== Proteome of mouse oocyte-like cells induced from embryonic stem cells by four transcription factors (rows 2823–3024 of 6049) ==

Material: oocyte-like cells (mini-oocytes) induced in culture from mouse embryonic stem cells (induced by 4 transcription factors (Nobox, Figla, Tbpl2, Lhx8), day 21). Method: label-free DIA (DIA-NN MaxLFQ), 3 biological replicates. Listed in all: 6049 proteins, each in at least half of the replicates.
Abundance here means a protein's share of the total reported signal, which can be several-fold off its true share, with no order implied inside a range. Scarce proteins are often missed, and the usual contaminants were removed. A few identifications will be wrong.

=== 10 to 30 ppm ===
{"gene": "Aasdhppt", "protein": "L-aminoadipate-semialdehyde dehydrogenase-phosphopantetheinyl transferase"}
{"gene": "Abcb9", "protein": "ABC-type oligopeptide transporter ABCB9"}
{"gene": "Abcc5", "protein": "ATP-binding cassette sub-family C member 5"}
{"gene": "Acbd5", "protein": "Acyl-CoA-binding domain-containing protein 5"}
{"gene": "Actr5", "protein": "Actin-related protein 5"}
{"gene": "Adam17", "protein": "Disintegrin and metalloproteinase domain-containing protein 17"}
{"gene": "Adi1", "protein": "Acireductone dioxygenase"}
{"gene": "Afg2a", "protein": "ATPase family gene 2 protein homolog A"}
{"gene": "Ago2", "protein": "Protein argonaute-2"}
{"gene": "Anapc4", "protein": "Anaphase-promoting complex subunit 4"}
{"gene": "Anapc5", "protein": "Anaphase-promoting complex subunit 5"}
{"gene": "Ankrd44", "protein": "Serine/threonine-protein phosphatase 6 regulatory ankyrin repeat subunit B"}
{"gene": "Ankrd46", "protein": "Ankyrin repeat domain-containing protein 46"}
{"gene": "Antkmt", "protein": "Adenine nucleotide translocase lysine N-methyltransferase"}
{"gene": "Ap3m1", "protein": "AP-3 complex subunit mu-1"}
{"gene": "Arglu1", "protein": "Arginine and glutamate-rich protein 1"}
{"gene": "Arhgap39", "protein": "Rho GTPase-activating protein 39"}
{"gene": "Ascc1", "protein": "Activating signal cointegrator 1 complex subunit 1"}
{"gene": "Ascc3", "protein": "Activating signal cointegrator 1 complex subunit 3"}
{"gene": "Atg9a", "protein": "Autophagy-related protein 9A"}
{"gene": "Atl1", "protein": "Atlastin-1"}
{"gene": "Atp2c2", "protein": "Calcium-transporting ATPase type 2C member 2"}
{"gene": "Atp6ap1", "protein": "V-type proton ATPase subunit S1"}
{"gene": "Avl9", "protein": "Late secretory pathway protein AVL9 homolog"}
{"gene": "Babam1", "protein": "BRISC and BRCA1-A complex member 1"}
{"gene": "Bms1", "protein": "BMS1 homolog, ribosome assembly protein (Yeast)"}
{"gene": "Bspry", "protein": "B box and SPRY domain-containing protein"}
{"gene": "Ccdc9", "protein": "Coiled-coil domain containing 9"}
{"gene": "Celf1", "protein": "CUGBP Elav-like family member 1"}
{"gene": "Cenph", "protein": "Centromere protein H"}
{"gene": "Cep85", "protein": "Centrosomal protein of 85 kDa"}
{"gene": "Cetn2", "protein": "Centrin-2"}
{"gene": "Chm", "protein": "Rab proteins geranylgeranyltransferase component A 1"}
{"gene": "Clcc1", "protein": "Chloride channel CLIC-like protein 1"}
{"gene": "Cog7", "protein": "Conserved oligomeric Golgi complex subunit 7"}
{"gene": "Col9a3", "protein": "Collagen, type IX, alpha 3"}
{"gene": "Commd2", "protein": "COMM domain-containing protein 2"}
{"gene": "Coq5", "protein": "2-methoxy-6-polyprenyl-1,4-benzoquinol methylase, mitochondrial"}
{"gene": "Dazap1", "protein": "DAZ-associated protein 1"}
{"gene": "Ddx11", "protein": "ATP-dependent DNA helicase DDX11"}
{"gene": "Dlgap1", "protein": "Disks large-associated protein 1"}
{"gene": "Dnajb11", "protein": "DnaJ homolog subfamily B member 11"}
{"gene": "Dph2", "protein": "2-(3-amino-3-carboxypropyl)histidine synthase subunit 2"}
{"gene": "Dut", "protein": "Deoxyuridine 5'-triphosphate nucleotidohydrolase"}
{"gene": "Eci2", "protein": "Enoyl-CoA delta isomerase 2"}
{"gene": "Emg1", "protein": "Ribosomal RNA small subunit methyltransferase NEP1"}
{"gene": "Entpd5", "protein": "Ectonucleoside triphosphate diphosphohydrolase 5"}
{"gene": "Eny2", "protein": "Transcription and mRNA export factor ENY2"}
{"gene": "Epb41l3", "protein": "Band 4.1-like protein 3"}
{"gene": "Fam8a1", "protein": "Family with sequence similarity 8, member A1"}
{"gene": "Fbxo22", "protein": "F-box only protein 22"}
{"gene": "Fkbp14", "protein": "Peptidyl-prolyl cis-trans isomerase FKBP14"}
{"gene": "Flad1", "protein": "FAD synthase"}
{"gene": "Fto", "protein": "Alpha-ketoglutarate-dependent dioxygenase FTO"}
{"gene": "Fubp3", "protein": "Far upstream element (FUSE) binding protein 3"}
{"gene": "Gemin5", "protein": "Gem-associated protein 5"}
{"gene": "Gins2", "protein": "DNA replication complex GINS protein PSF2"}
{"gene": "Gltp", "protein": "Glycolipid transfer protein"}
{"gene": "Golga5", "protein": "Golgin subfamily A member 5"}
{"gene": "Gpn3", "protein": "GPN-loop GTPase 3"}
{"gene": "Gtpbp8", "protein": "GTP-binding protein 8"}
{"gene": "Heatr1", "protein": "HEAT repeat-containing protein 1"}
{"gene": "Herc1", "protein": "HECT-type E3 ubiquitin transferase"}
{"gene": "Hexim1", "protein": "Protein HEXIM1"}
{"gene": "Hspa12a", "protein": "Heat shock 70 kDa protein 12A"}
{"gene": "Hspa1b/Hspa1a", "protein": "Heat shock 70 kDa protein 1B"}
{"gene": "Iba57", "protein": "Iron-sulfur cluster assembly factor IBA57, mitochondrial"}
{"gene": "Ift172", "protein": "Intraflagellar transport protein 172 homolog"}
{"gene": "Ift57", "protein": "Intraflagellar transport protein 57 homolog"}
{"gene": "Iftap", "protein": "Intraflagellar transport-associated protein"}
{"gene": "Igf2bp1", "protein": "Insulin-like growth factor 2 mRNA-binding protein 1"}
{"gene": "Inpp5f", "protein": "Phosphatidylinositide phosphatase SAC2"}
{"gene": "Itgb3", "protein": "Integrin beta-3"}
{"gene": "Itsn2", "protein": "Intersectin 2"}
{"gene": "Kct2", "protein": "Keratinocyte-associated transmembrane protein 2"}
{"gene": "Kdm1a", "protein": "Lysine-specific histone demethylase 1A"}
{"gene": "Kiaa0513", "protein": "Uncharacterized protein KIAA0513"}
{"gene": "Kras", "protein": "GTPase KRas"}
{"gene": "Lamb1", "protein": "Laminin subunit beta-1"}
{"gene": "Lasp1", "protein": "LIM and SH3 domain protein 1"}
{"gene": "Lgalsl", "protein": "Galectin-related protein"}
{"gene": "Lgmn", "protein": "Legumain"}
{"gene": "Llph", "protein": "Protein LLP homolog"}
{"gene": "Lmf1", "protein": "Lipase maturation factor 1"}
{"gene": "Lpcat4", "protein": "Lysophospholipid acyltransferase LPCAT4"}
{"gene": "Lta4h", "protein": "Leukotriene A-4 hydrolase"}
{"gene": "Lyar", "protein": "Cell growth-regulating nucleolar protein"}
{"gene": "Magi1", "protein": "Membrane-associated guanylate kinase, WW and PDZ domain-containing protein 1"}
{"gene": "Maob", "protein": "Amine oxidase [flavin-containing] B"}
{"gene": "Map2k6", "protein": "Dual specificity mitogen-activated protein kinase kinase 6"}
{"gene": "Me1", "protein": "NADP-dependent malic enzyme"}
{"gene": "Med17", "protein": "Mediator of RNA polymerase II transcription subunit 17"}
{"gene": "Mettl16", "protein": "U6 small nuclear RNA (adenine-(43)-N(6))-methyltransferase"}
{"gene": "Mkrn2", "protein": "E3 ubiquitin-protein ligase makorin-2"}
{"gene": "Mmut", "protein": "Methylmalonyl-CoA mutase, mitochondrial"}
{"gene": "Mospd2", "protein": "Motile sperm domain-containing protein 2"}
{"gene": "Mrm1", "protein": "rRNA methyltransferase 1, mitochondrial"}
{"gene": "Mtmr3", "protein": "phosphatidylinositol-3,5-bisphosphate 3-phosphatase"}
{"gene": "Mtmr4", "protein": "Phosphatidylinositol-3,5-bisphosphate 3-phosphatase MTMR4"}
{"gene": "Mtx1", "protein": "Metaxin-1"}
{"gene": "Nat9", "protein": "Alpha/beta-tubulin-N-acetyltransferase 9"}
{"gene": "Ncapg", "protein": "Non-SMC condensin I complex, subunit G"}
{"gene": "Ncaph2", "protein": "Condensin-2 complex subunit H2"}
{"gene": "Ncoa4", "protein": "Nuclear receptor coactivator 4"}
{"gene": "Ndc80", "protein": "Kinetochore protein NDC80"}
{"gene": "Ndufb7", "protein": "NADH dehydrogenase [ubiquinone] 1 beta subcomplex subunit 7"}
{"gene": "Nectin2", "protein": "Nectin-2"}
{"gene": "Nectin3", "protein": "Nectin-3"}
{"gene": "Nedd4l", "protein": "E3 ubiquitin-protein ligase NEDD4-like"}
{"gene": "Nf2", "protein": "Merlin"}
{"gene": "Nfatc2ip", "protein": "NFATC2-interacting protein"}
{"gene": "Nrf1", "protein": "Nuclear respiratory factor 1"}
{"gene": "Nt5c3a", "protein": "Cytosolic 5'-nucleotidase 3A"}
{"gene": "Nup88", "protein": "Nuclear pore complex protein Nup88"}
{"gene": "Nvl", "protein": "Nuclear valosin-containing protein-like"}
{"gene": "Odr4", "protein": "Protein odr-4 homolog"}
{"gene": "Ogfr", "protein": "Opioid growth factor receptor"}
{"gene": "Olah", "protein": "S-acyl fatty acid synthase thioesterase, medium chain"}
{"gene": "Orc3", "protein": "Origin recognition complex subunit 3"}
{"gene": "Osbpl1a", "protein": "Oxysterol-binding protein-related protein 1"}
{"gene": "Pask", "protein": "PAS domain-containing serine/threonine-protein kinase"}
{"gene": "Paxbp1", "protein": "PAX3- and PAX7-binding protein 1"}
{"gene": "Pcm1", "protein": "Pericentriolar material 1 protein"}
{"gene": "Pelo", "protein": "Protein pelota homolog"}
{"gene": "Pex3", "protein": "Peroxisomal biogenesis factor 3"}
{"gene": "Pigg", "protein": "Phosphatidylinositol glycan anchor biosynthesis, class G"}
{"gene": "Pik3cb", "protein": "Phosphatidylinositol 4,5-bisphosphate 3-kinase catalytic subunit beta isoform"}
{"gene": "Pitpnb", "protein": "Phosphatidylinositol transfer protein beta isoform"}
{"gene": "Pkd2", "protein": "Polycystin-2"}
{"gene": "Plxna1", "protein": "Plexin-A1"}
{"gene": "Pmpcb", "protein": "Mitochondrial-processing peptidase subunit beta"}
{"gene": "Poc1a", "protein": "POC1 centriolar protein homolog A"}
{"gene": "Pold1", "protein": "DNA polymerase delta catalytic subunit"}
{"gene": "Polr1c", "protein": "DNA-directed RNA polymerases I and III subunit RPAC1"}
{"gene": "Polr1g", "protein": "DNA-directed RNA polymerase I subunit RPA34"}
{"gene": "Ppp2r5c", "protein": "Serine/threonine-protein phosphatase 2A 56 kDa regulatory subunit gamma isoform"}
{"gene": "Ppp6r2", "protein": "Serine/threonine-protein phosphatase 6 regulatory subunit 2"}
{"gene": "Prkag1", "protein": "5'-AMP-activated protein kinase subunit gamma-1"}
{"gene": "Prpsap1", "protein": "Phosphoribosyl pyrophosphate synthase-associated protein 1"}
{"gene": "Prrc2c", "protein": "Protein PRRC2C"}
{"gene": "Psmd4", "protein": "26S proteasome non-ATPase regulatory subunit 4"}
{"gene": "Psme3ip1", "protein": "Proteasome activator subunit 3 interacting protein 1"}
{"gene": "Ptcd2", "protein": "Pentatricopeptide repeat-containing protein 2, mitochondrial"}
{"gene": "Q9CWU4", "protein": "UPF0690 protein C1orf52 homolog"}
{"gene": "Rab27a", "protein": "Ras-related protein Rab-27A"}
{"gene": "Rad51", "protein": "DNA repair protein RAD51 homolog 1"}
{"gene": "Rad51b", "protein": "DNA repair protein RAD51 homolog 2"}
{"gene": "Rap1gap", "protein": "Rap1 GTPase-activating protein 1"}
{"gene": "Rapgefl1", "protein": "Rap guanine nucleotide exchange factor-like 1"}
{"gene": "Rbbp9", "protein": "Serine hydrolase RBBP9"}
{"gene": "Rbck1", "protein": "RanBP-type and C3HC4-type zinc finger-containing protein 1"}
{"gene": "Rbm4b", "protein": "RNA-binding protein 4B"}
{"gene": "Rela", "protein": "Transcription factor p65"}
{"gene": "Rpf2", "protein": "Ribosome production factor 2 homolog"}
{"gene": "Sbds", "protein": "Ribosome maturation protein SBDS"}
{"gene": "Sdhaf3", "protein": "Succinate dehydrogenase assembly factor 3, mitochondrial"}
{"gene": "Sec14l4", "protein": "SEC14-like protein 4"}
{"gene": "Sh3bgrl", "protein": "Adapter Sh3bgrl"}
{"gene": "Sik2", "protein": "Serine/threonine-protein kinase SIK2"}
{"gene": "Sipa1", "protein": "Signal-induced proliferation-associated protein 1"}
{"gene": "Skic8", "protein": "Superkiller complex protein 8"}
{"gene": "Slc25a25", "protein": "Mitochondrial adenyl nucleotide antiporter SLC25A25"}
{"gene": "Smarca1", "protein": "SWI/SNF-related matrix-associated actin-dependent regulator of chromatin subfamily A member 1"}
{"gene": "Snx15", "protein": "Sorting nexin-15"}
{"gene": "Snx30", "protein": "Sorting nexin-30"}
{"gene": "Surf4", "protein": "Surfeit locus protein 4"}
{"gene": "Surf6", "protein": "Surfeit locus protein 6"}
{"gene": "Syt5", "protein": "Synaptotagmin-5"}
{"gene": "Taf7", "protein": "Transcription initiation factor TFIID subunit 7"}
{"gene": "Tars2", "protein": "Threonine--tRNA ligase, mitochondrial"}
{"gene": "Tbc1d17", "protein": "TBC1 domain family member 17"}
{"gene": "Tbc1d22a", "protein": "TBC1 domain family member 22A"}
{"gene": "Tex2", "protein": "Testis-expressed protein 2"}
{"gene": "Tfip11", "protein": "Tuftelin-interacting protein 11"}
{"gene": "Tmsb10", "protein": "Thymosin beta-10"}
{"gene": "Tmx3", "protein": "Protein disulfide-isomerase TMX3"}
{"gene": "Tpm3", "protein": "Tropomyosin alpha-3 chain"}
{"gene": "Tpm4", "protein": "Tropomyosin alpha-4 chain"}
{"gene": "Trip11", "protein": "Thyroid hormone receptor interactor 11"}
{"gene": "Tsen34", "protein": "tRNA-splicing endonuclease subunit Sen34"}
{"gene": "Tsg101", "protein": "Tumor susceptibility gene 101 protein"}
{"gene": "Tsga8", "protein": "Testis-specific gene A8 protein"}
{"gene": "Ttc13", "protein": "Tetratricopeptide repeat domain 13"}
{"gene": "Tusc2", "protein": "Tumor suppressor candidate 2"}
{"gene": "Txnl1", "protein": "Thioredoxin-like protein 1"}
{"gene": "Txnrd3", "protein": "Thioredoxin reductase 3"}
{"gene": "Uba3", "protein": "NEDD8-activating enzyme E1 catalytic subunit"}
{"gene": "Ublcp1", "protein": "Ubiquitin-like domain-containing CTD phosphatase 1"}
{"gene": "Ugcg", "protein": "Ceramide glucosyltransferase"}
{"gene": "Usp2", "protein": "Ubiquitin carboxyl-terminal hydrolase 2"}
{"gene": "Usp38", "protein": "Ubiquitin carboxyl-terminal hydrolase 38"}
{"gene": "Vps33b", "protein": "Vacuolar protein sorting-associated protein 33B"}
{"gene": "Vrk3", "protein": "Serine/threonine-protein kinase VRK3"}
{"gene": "Washc2", "protein": "WASH complex subunit 2"}
{"gene": "Xrcc1", "protein": "DNA repair protein XRCC1"}
{"gene": "Zdhhc13", "protein": "Palmitoyltransferase ZDHHC13"}
{"gene": "Zfp638", "protein": "Zinc finger protein 638"}
{"gene": "Zfpl1", "protein": "Zinc finger protein-like 1"}
{"gene": "Zmat4", "protein": "Zinc finger matrin-type protein 4"}
{"gene": "Znfx1", "protein": "NFX1-type zinc finger-containing protein 1"}
{"gene": "Zranb2", "protein": "Zinc finger Ran-binding domain-containing protein 2"}
{"gene": "Zwint", "protein": "Outer kinetochore KNL1 complex subunit ZWINT"}